## 5-oxoprolinase (OPLAH), Homo sapiens [O14841] (entries 1 to 230 of 460)

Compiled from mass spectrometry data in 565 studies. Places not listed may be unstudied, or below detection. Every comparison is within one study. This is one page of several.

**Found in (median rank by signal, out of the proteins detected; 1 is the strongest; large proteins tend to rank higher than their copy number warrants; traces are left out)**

* SW1463 cells — rank 270 of 8600 (1 study)
* pancreatic stroma — rank 380 of 5300 (1 study)
* kidney tubules — rank 510 of 5000 (1 study)
* mammary xenograft tumor (Homo sapiens with Mus musculus) — rank 780 of 8300 (1 study)
* kidney tubulointerstitium — rank 710 of 6800 (1 study)
* UPMM2 cells — rank 480 of 3000 (1 study)
* liver spheroids — rank 680 of 5900 (1 study)
* UPMD2 cells — rank 500 of 3200 (1 study)
* patient-derived tumoroids — rank 770 of 6600 (1 study)
* cultured adipocytes — rank 730 of 6000 (1 study)
* RKO cells — rank 710 of 5200 (9 studies, middle half 640 to 750)
* jejunal mucosa — rank 800 of 6400 (1 study)
* sperm — rank 600 of 3300 (8 studies, middle half 430 to 880)
* right atrium — rank 780 of 5200 (2 studies, 560 to 990)
* jejunal enterocytes — rank 860 of 6200 (1 study)
* kidney cortex — rank 760 of 4600 (2 studies, 670 to 850)
* stem cell-derived cardiomyocyte aggregates — rank 730 of 4000 (1 study)
* hepatocytes — rank 700 of 3500 (7 studies, 320 to 1300)
* UPMM3 cells — rank 670 of 3200 (1 study)
* adipocytes — rank 770 of 3700 (2 studies, 380 to 1200)
* sweat — rank 400 of 940 (1 study)
* thoracic aorta — rank 1100 of 6800 (1 study)
* liver — rank 940 of 4700 (20 studies, middle half 680 to 1400)
* kidney — rank 860 of 3900 (5 studies, 450 to 1800)
* primary hepatocytes — rank 990 of 4900 (3 studies, 810 to 1400)
* HepAD38 cells — rank 950 of 4400 (1 study)
* adrenal gland — rank 1200 of 6900 (2 studies, 1000 to 1400)
* soleus muscle — rank 1000 of 4700 (2 studies, 580 to 1400)
* ovarian carcinoma — rank 990 of 4400 (1 study)
* breast — rank 1100 of 5900 (3 studies, 1100 to 2400)
* iPSC-derived microglia — rank 1300 of 6700 (2 studies, 1000 to 1600)
* intestine — rank 800 of 2600 (1 study)
* esophagus — rank 1200 of 5800 (3 studies, 920 to 2500)
* A-498 cells — rank 1400 of 7400 (1 study)
* left atrium — rank 1200 of 5300 (1 study)
* left ventricle — rank 1200 of 5000 (5 studies, 1000 to 1600)
* heart left ventricle — rank 1100 of 4300 (4 studies, 550 to 1300)
* skeletal muscle fibers — rank 840 of 2400 (3 studies, 590 to 2000)
* tubulointerstitium — rank 610 of 1300 (1 study)
* 22Rv1 cells — rank 1400 of 6300 (4 studies, 790 to 3500)
* VL-17A cells — rank 1400 of 6100 (1 study)
* metastatic pancreatic ductal adenocarcinoma tumor — rank 1500 of 7000 (1 study)
* left atrial appendage — rank 840 of 2200 (1 study)
* CA1 region of hippocampus — rank 1300 of 5300 (1 study)
* D283 Med cells — rank 1800 of 9600 (1 study)
* heart — rank 1100 of 3500 (4 studies, 600 to 1500)
* AsPC-1 cells — rank 1200 of 4000 (3 studies, 1100 to 2400)
* right ventricle myocardium — rank 970 of 2600 (1 study)
* LS180 cells — rank 2000 of 11000 (1 study)
* IGROV1 cells — rank 1400 of 5200 (1 study)
* left ventricle myocardium — rank 990 of 2700 (2 studies, 960 to 1000)
* skeletal muscle — rank 1000 of 2800 (10 studies, middle half 900 to 1500)
* pancreas — rank 1500 of 5400 (4 studies, 600 to 2000)
* prostate tumor orthograft (Homo sapiens with Mus musculus) — rank 1100 of 3000 (1 study)
* CaOV3 cells — rank 1400 of 5000 (1 study)
* dermal fibroblasts — rank 1500 of 5700 (3 studies, 1200 to 2500)
* right atrial appendage — rank 1300 of 3900 (1 study)
* LNCaP AI cells — rank 1700 of 6700 (1 study)
* Ewing sarcoma xenograft tumors (Homo sapiens with Mus musculus) — rank 1500 of 5600 (1 study)
* myocardium — rank 1100 of 2800 (1 study)
* OV81.2 cells — rank 1800 of 7200 (1 study)
* jejunal enteroids — rank 1700 of 6700 (1 study)
* urinary bladder — rank 1500 of 4600 (1 study)
* endometrium — rank 1400 of 4000 (1 study)
* iPSC-derived macrophages — rank 1600 of 5300 (3 studies, 1200 to 2500)
* HCCLM3 cells — rank 1700 of 5800 (1 study)
* NCI-H1568 cells — rank 1900 of 7200 (1 study)
* colon organoids — rank 1300 of 3300 (3 studies, 1200 to 3200)
* epidermis of skin equivalent — rank 1400 of 3700 (1 study)
* Huh1 cells — rank 1700 of 5900 (2 studies, 1100 to 2400)
* bile — rank 1000 of 2000 (2 studies)
* Merkel cell carcinoma xenograft tumor (Homo sapiens with Mus musculus) — rank 2400 of 11000 (1 study)
* OVSAHO cells — rank 1600 of 5000 (1 study)
* RC-K8 cells — rank 2100 of 7800 (1 study)
* retinal pigment epithelium — rank 2000 of 7100 (1 study)
* hepatocyte spheroids — rank 1400 of 3200 (3 studies, 740 to 1500)
* ovarian tumor — rank 2100 of 7300 (3 studies, 1700 to 3000)
* Huh7 cells — rank 2300 of 9000 (4 studies, 550 to 3600)
* LS1034 cells — rank 2200 of 7900 (1 study)
* liver metastasis — rank 2100 of 7000 (1 study)
* prefrontal cortex — rank 2300 of 8500 (1 study)
* entorhinal cortex — rank 1800 of 4800 (1 study)
* HepG2 cells — rank 2000 of 6200 (19 studies, middle half 1400 to 2500)
* MCF7-TR cells — rank 1400 of 3100 (1 study)
* brown adipocytes — rank 1400 of 3100 (1 study)
* PC-3 cells — rank 2100 of 6900 (7 studies, 1400 to 3500)
* tear fluid — rank 1400 of 3000 (3 studies, 1300 to 1900)
* pancreatic tumor epithelium — rank 1400 of 3200 (1 study)
* Hs 578T cells — rank 1900 of 5500 (1 study)
* MCF7 and T47D cells — rank 2200 of 7400 (1 study)
* pancreatic ductal adenocarcinoma xenograft (Homo sapiens with Mus musculus) — rank 1400 of 2800 (1 study)
* THP-1 macrophages — rank 1900 of 5200 (8 studies, middle half 1700 to 2400)
* cardiac microtissues — rank 1400 of 2800 (1 study)
* HepaRG cells — rank 1300 of 2400 (1 study)
* H460 cells — rank 2100 of 6500 (1 study)
* lentoid bodies — rank 2500 of 8700 (1 study)
* OE33 cells — rank 1800 of 4600 (2 studies, 1600 to 2100)
* nasal epithelium ALI culture (Homo sapiens with Severe acute respiratory syndrome coronavirus 2) — rank 1800 of 4300 (1 study)
* pancreatic tumor — rank 2500 of 8200 (2 studies, 2100 to 2800)
* tumor — rank 2100 of 6200 (1 study)
* skin tumor — rank 2200 of 6500 (1 study)
* THP-1 macrophages (Homo sapiens with Vaccinia virus) — rank 2300 of 7200 (1 study)
* synovial membrane — rank 2300 of 7000 (1 study)
* white matter — rank 2000 of 5200 (2 studies, 1800 to 2200)
* kidney tubular epithelial cells — rank 2600 of 9200 (1 study)
* subcutaneous adipose tissue — rank 1700 of 3900 (3 studies, 1100 to 2800)
* breast tumor — rank 1800 of 4100 (7 studies, 660 to 1900)
* intestinal organoid monolayers (Homo sapiens with microbial community) — rank 2200 of 6300 (1 study)
* SGBS preadipocytes — rank 1400 of 2600 (1 study)
* nasal epithelium ALI culture — rank 1800 of 4300 (1 study)
* lung — rank 2100 of 5800 (5 studies, 960 to 3200)
* A549-ACE2 cells (Homo sapiens with Severe acute respiratory syndrome coronavirus 2) — rank 2300 of 6300 (1 study)
* LNCaP cells — rank 2300 of 6300 (5 studies, 1300 to 3400)
* visceral adipose tissue — rank 1400 of 2400 (2 studies, 1300 to 1500)
* skin — rank 1900 of 4200 (6 studies, 590 to 2900)
* KM12 cells — rank 1900 of 4300 (1 study)
* BT-549 cells — rank 2400 of 7000 (3 studies, 1600 to 3300)
* HFFF-TERT fibroblasts (Homo sapiens with Human betaherpesvirus 5) — rank 2600 of 7800 (1 study)
* type 1 skeletal muscle fibers — rank 1300 of 1900 (1 study)
* type 2 skeletal muscle fibers — rank 1300 of 1900 (1 study)
* A549-ACE2 cells — rank 2300 of 6300 (1 study)
* prostate cancer organoids — rank 2500 of 7100 (1 study)
* Purkinje cells — rank 1700 of 3400 (1 study)
* stratum corneum — rank 1800 of 3500 (1 study)
* ARPE-19 cells — rank 2700 of 8300 (1 study)
* colorectal cancer organoids — rank 2400 of 6300 (2 studies, 1800 to 2900)
* exocrine pancreas — rank 2300 of 5800 (2 studies, 2000 to 2500)
* PSN1 cells — rank 2800 of 8900 (1 study)
* perirhinal cortex — rank 2100 of 4900 (1 study)
* HPAC cells — rank 2300 of 6100 (1 study)
* 3D bone model — rank 1700 of 3300 (1 study)
* colorectal adenoma — rank 2200 of 5200 (2 studies, 1900 to 2500)
* melanoma — rank 2400 of 6100 (2 studies, 1600 to 3100)
* THP-1 cells — rank 2000 of 4400 (12 studies, middle half 1500 to 3200)
* VCaP cells — rank 2400 of 6300 (2 studies, 2300 to 2600)
* organotypic epidermis — rank 2500 of 6700 (1 study)
* lung adenocarcinoma cells — rank 2600 of 7100 (2 studies, 2100 to 3100)
* ileum — rank 1800 of 3500 (1 study)
* LM3 cells — rank 2300 of 5300 (1 study)
* medulloblastoma — rank 2700 of 7700 (2 studies, 310 to 5100)
* cancer cell lines — rank 2600 of 6900 (2 studies, 2400 to 2900)
* THP-1 cells (Homo sapiens with Mycobacterium marinum) — rank 1700 of 3100 (1 study)
* choroid plexus organoids — rank 2500 of 6300 (1 study)
* prostate cancer cells — rank 3100 of 9600 (1 study)
* cardiac organoids — rank 2300 of 5200 (2 studies, 1700 to 2900)
* mesangial cells — rank 2600 of 6800 (1 study)
* hESC-derived organoids — rank 2700 of 7200 (1 study)
* interventricular septum — rank 2300 of 5400 (1 study)
* iPSC-derived cardioids — rank 2200 of 4600 (1 study)
* UMRC-2 cells — rank 1600 of 2400 (1 study)
* DKFZ-BT40 cells — rank 2400 of 5600 (1 study)
* rectal cancer — rank 2100 of 4000 (1 study)
* K562 cells — rank 2600 of 6200 (20 studies, middle half 1900 to 2900)
* gastric cancer cell lines — rank 2900 of 7500 (1 study)
* foreskin fibroblasts — rank 2800 of 7200 (1 study)
* cultured cancer cells — rank 3000 of 8300 (1 study)
* skin fibroblasts — rank 2200 of 4400 (5 studies, 1800 to 3400)
* NCI-H929 cells — rank 3100 of 8500 (1 study)
* QH cells — rank 2000 of 3500 (1 study)
* blood neutrophils — rank 2100 of 3900 (6 studies, 740 to 2700)
* Caco-2 cells — rank 2600 of 6000 (4 studies, 1400 to 3800)
* colon — rank 2200 of 4400 (5 studies, 1100 to 2600)
* exocrine pancreas parenchyma — rank 1700 of 2500 (1 study)
* testis — rank 2600 of 5700 (1 study)
* MIA PaCa-2 cells — rank 2800 of 7000 (3 studies, 2500 to 3100)
* skin organoid epidermis — rank 2900 of 7100 (1 study)
* macrophages — rank 2000 of 3600 (2 studies, 1900 to 2200)
* iPSC-derived astrocytes — rank 2800 of 6800 (2 studies, 1100 to 4500)
* colon goblet cells — rank 2800 of 6800 (1 study)
* bone marrow stromal stem cells — rank 2100 of 3700 (1 study)
* OVCAR-8 cells — rank 2800 of 6600 (1 study)
* microglia — rank 3000 of 7200 (1 study)
* GP2d cells — rank 2700 of 6200 (1 study)
* KM12C cells — rank 2900 of 6800 (1 study)
* Capan-2 cells — rank 2500 of 4900 (1 study)
* colon mucosa — rank 2000 of 3300 (3 studies, 1400 to 2000)
* SNU-387 cells — rank 2800 of 6300 (2 studies, 1800 to 3800)
* mesenchymal stem cells — rank 2900 of 6900 (2 studies, 2400 to 3400)
* liver sinusoidal endothelial cells — rank 2900 of 6800 (1 study)
* meninges — rank 2000 of 3100 (1 study)
* brainstem — rank 2200 of 4000 (1 study)
* oral squamous cell carcinoma — rank 2400 of 4600 (1 study)
* urothelial cells (Homo sapiens with BK polyomavirus) — rank 3100 of 7500 (1 study)
* urothelial cells — rank 3100 of 7500 (1 study)
* lung tumor — rank 2700 of 5700 (4 studies, 1500 to 4300)
* frontal cortex — rank 2700 of 5500 (2 studies, 1600 to 3800)
* OVCAR-3 cells — rank 3100 of 7300 (1 study)
* granulosa cells — rank 2600 of 5200 (2 studies, 2200 to 3000)
* MV4-11 cells — rank 3100 of 7400 (3 studies, 2800 to 4400)
* PANC-1 cells — rank 3200 of 7800 (3 studies, 3000 to 3300)
* neutrophils — rank 2000 of 2900 (3 studies, 850 to 2600)
* A673 cells — rank 2800 of 5900 (2 studies, 2200 to 3500)
* platelets — rank 2200 of 3500 (3 studies, 2000 to 2200)
* blood platelets — rank 2200 of 3700 (2 studies, 2100 to 2300)
* Ishikawa cells — rank 3000 of 6800 (1 study)
* osteoblasts — rank 3100 of 7100 (1 study)
* A2780 cells — rank 3100 of 7300 (3 studies, 1500 to 4500)
* T47D cells — rank 2800 of 5800 (2 studies, 2600 to 3000)
* H9 embryonic stem cells — rank 2500 of 4600 (1 study)
* olfactory bulb — rank 2000 of 3000 (2 studies, 1800 to 2200)
* gingival fibroblasts (Homo sapiens with Human alphaherpesvirus 1) — rank 2700 of 5200 (1 study)
* transplanted colon organoids — rank 3100 of 6700 (1 study)
* honeycomb cyst airway — rank 2200 of 3500 (1 study)
* enteroids — rank 3000 of 6300 (1 study)
* cerebral cortex — rank 2800 of 5600 (3 studies, 2700 to 3500)
* A549-hACE2 cells — rank 3100 of 6700 (1 study)
* low-grade serous ovarian cancer cells — rank 2200 of 3400 (1 study)
* iPSC-derived cardiac cells — rank 3100 of 6800 (1 study)
* pancreatic islets — rank 2900 of 5800 (2 studies, 1700 to 4100)
* synovial fibroblasts — rank 2900 of 6000 (1 study)
* NCI-H660 cells — rank 3700 of 9500 (1 study)
* OV231 cells — rank 3200 of 7200 (1 study)
* A549-hACE2 cells (Homo sapiens with Severe acute respiratory syndrome coronavirus 2) — rank 3100 of 6700 (1 study)
* embryoid bodies — rank 3300 of 7200 (1 study)
* hippocampus — rank 2700 of 4800 (3 studies, 1000 to 2900)
* pleura — rank 2900 of 5500 (1 study)
* SW1990 cells — rank 3300 of 7000 (1 study)
* cancer-associated fibroblasts — rank 3100 of 6400 (1 study)
* MDA-MB-231 cells — rank 3100 of 6400 (7 studies, 2000 to 6100)
* iPSC-derived cardiomyocytes — rank 3100 of 6200 (5 studies, 940 to 4500)
* substantia nigra — rank 2800 of 5000 (2 studies, 2200 to 3400)
* Huh7 cells (Homo sapiens with Severe acute respiratory syndrome coronavirus 2) — rank 2600 of 4200 (1 study)
* giant cell tumor of bone cells — rank 3300 of 7000 (1 study)
* bone marrow mesenchymal stromal cells — rank 2700 of 4800 (2 studies, 2300 to 3200)
* anterior lens capsule — rank 2900 of 5500 (1 study)
* N/TERT keratinocytes — rank 2700 of 4700 (1 study)
* cerebral organoids — rank 3400 of 7500 (3 studies, 2100 to 4200)
* BT40 cells — rank 2700 of 4600 (1 study)
* U2OS cells — rank 3500 of 7300 (6 studies, 2300 to 5800)
* hepatic stellate cells — rank 3200 of 6400 (1 study)